## Bacteroides thetaiotaomicron BT_2387 – O-acetylhomoserine (Thiol)-lyase

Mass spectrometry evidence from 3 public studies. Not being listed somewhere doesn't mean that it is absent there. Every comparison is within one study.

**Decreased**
  egg-white protein vs glucose as sole carbon source — Bacteroides thetaiotaomicron VPI-5482 cultures in minimal medium — 3x (n=3)
  egg-white protein vs yeast protein as sole carbon source — Bacteroides thetaiotaomicron VPI-5482 cultures in minimal medium — 4.9x (n=4)
  rokA (glucokinase) deletion vs wild type — whole cells of Bacteroides thetaiotaomicron VPI-5482 — quantified only in wild type (n=5)

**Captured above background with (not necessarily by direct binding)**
  B12-ABP probe vs unlabeled vitamin B12, both clicked with biotin-azide — streptavidin enrichment from Bacteroides thetaiotaomicron cells grown in minimal medium — 4.8x (n=4)